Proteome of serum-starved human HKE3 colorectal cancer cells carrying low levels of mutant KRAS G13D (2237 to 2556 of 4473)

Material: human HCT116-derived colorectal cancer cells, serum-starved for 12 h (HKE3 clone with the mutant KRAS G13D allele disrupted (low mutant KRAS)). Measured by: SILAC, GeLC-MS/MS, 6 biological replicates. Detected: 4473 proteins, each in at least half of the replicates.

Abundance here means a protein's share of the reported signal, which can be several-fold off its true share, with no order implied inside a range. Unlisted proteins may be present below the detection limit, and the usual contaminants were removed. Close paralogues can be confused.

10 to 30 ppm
ACAD11
ACIN1
ACTR1B
ADNP
AGK
AGTRAP
ANAPC1
ANK2
ANKFY1
ANKS1A
AP1G2
AP1S3
AP2A2
ARFGAP1
ARFGEF2
ARGLU1
ARHGAP5
ARHGEF16
ASH2L
ATAD1
ATAD3B
ATG3
ATP13A1
ATP1A2
ATP6V0A1
ATP6V1D
ATP6V1F
ATR
BLOC1S2
BOP1
BRCC3
BRD2
CCDC12
CCDC51
CD2BP2
CDK5
CDK9
CEP170
CERT1
CHCHD2
CHCHD6
CHMP1A
CHMP2B
CHUK
CIAO1
CLPTM1
CNOT3
COASY
COG3
COX20
COX6A1
COX7A2L
COX7C
CPT2
CRIP1
CRNKL1
CSNK1D
CTNNA2
CTU2
CUL5
CUTC
CWC22
DCBLD2
DCK
DCUN1D5
DDA1
DDX19B
DDX21
DDX23
DDX41
DDX52
DERA
DHODH
DHPS
DHRS4
DHX30
DHX38
DIS3L2
DNAJB4
DNAJC11
DNMBP
DPCD
DPH5
DPY30
DYNLT1
EEFSEC
EIF2B3
EIF2B5
EMC2
EMC7
ENY2
EPS15
ERGIC1
EXOC4
EXOC5
FAF1
FAM107B
FAM114A1
FASTKD2
FDX1
FHL2
FIS1
FKBP8
FLYWCH2
FNTA
FOCAD
FTL
FXN
GATAD2A
GNA13
GNG10
GOLGA2
GOLPH3
GPKOW
GPT2
GRSF1
GSTZ1
GTF2E1
H1-4
HACD2
HACD3
HBS1L
HDAC2
HEATR5B
HELLS
HERC1
HEXA
HLTF
HSDL2
HSP90AB4P
HSPA14
IER3IP1
IFT27
IGF2BP3
INIP
IPO8
JAGN1
JMJD6
KDSR
KGD4
KIF4A
LAMTOR2
LIG3
LLGL2
LNPEP
LPCAT1
LRRC20
LRRC57
LSG1
LSM12
LUC7L
MACROD1
MAD1L1
MAP1B
MAP2K3
MAP2K4
MAPT
MECR
MED12
MED20
MGME1
MIPEP
MKLN1
MMGT1
MNAT1
MPI
MRPL48
MRPS10
MRPS22
MYO1D
NAA20
NAPA
NBAS
NBEAL2
NCBP2
NDRG3
NDUFA10
NDUFA12
NDUFA7
NDUFA8
NDUFB1
NDUFB5
NDUFS4
NDUFS8
NELFCD
NELFE
NLE1
NMD3
NOL3
NSUN5
NUBP1
NUBP2
NUDCD3
NUP107
NUP50
NUP85
NUP98
OGFOD1
OGFOD3
OSBPL9
PABPN1
PAM16
PDCD11
PDCD4
PDXDC1
PEX14
PI4KA
PKP3
PMVK
PNKP
PNPLA2
POLR2K
PPIL1
PPP2R5D
PPP4R2
PQBP1
PRIM1
PRPSAP1
PRRC1
PUM1
PUS1
PYCR3
RAB5B
RABGGTA
RABL3
RABL6
RASA1
RB1
RBM3
RBM33
RBM42
REPS1
RIOX2
ROCK1
RPAP3
RPL15
RPL29
RPL32
RPL36AL
RPL37A
RPP30
RPS6KA3
RPTOR
SAP30BP
SAR1B
SCAF4
SCRN2
SDE2
SEC24D
SETD7
SEZ6L2
SH3BP1
SH3GLB1
SIGMAR1
SLC25A4
SLC30A7
SLC39A14
SLC4A1AP
SNF8
SPRYD7
SRSF11
SSH3
SSR3
SSU72
STAG1
STK26
SUPV3L1
SURF1
SYT1
TATDN1
TBCE
TBK1
TEX30
THOC3
THYN1
TIMM50
TIMM8A
TIMM9
TK1
TM9SF3
TMED5
TMEM70
TMTC3
TNPO2
TOR1AIP2
TP53I3
TP53RK
TPD52L1
TRIO
TRIR
TRMT5
TSC22D1
TSEN34
TTC4
TUBA1A/TUBA3E
UAP1
UBA5
UBE2E1
UBE2Z
UBE3A
UBE4B
UBQLN2
UBQLN4
UBR1
UBR3
UGGT2
URB2
USP25
USP47
VIRMA
VPS36
WBP2
WDR18
XPO4
YARS2
YY1
ZNF622
ZNG1A/ZNG1B/ZNG1E/…
ZPR1
ZW10